# GstE11 (Glutathione S transferase E11, isoform A), Drosophila melanogaster [Q7JVZ8]

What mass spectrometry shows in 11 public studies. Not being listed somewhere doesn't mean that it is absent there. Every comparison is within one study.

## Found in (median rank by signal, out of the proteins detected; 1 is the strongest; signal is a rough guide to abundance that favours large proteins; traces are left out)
S2R+ cells: rank 280 of 4200 (1 study)
prepupa: rank 1100 of 6900 (1 study)
embryo: rank 560 of 1600 (1 study)
larva: rank 1600 of 5100 (2 studies, 1200 to 2000)
midgut: rank 1200 of 2400 (1 study)
head: rank 1900 of 5300 (3 studies, 1700 to 3100)
testis: rank 2300 of 5700 (1 study)

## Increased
P. entomophila infection (16 h) vs uninfected [dissected guts of adult female Drosophila melanogaster]: 3-fold (n=5)

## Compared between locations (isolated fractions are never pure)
jump muscle vs flight muscle [Drosophila melanogaster]: 1.6-fold higher (n=2)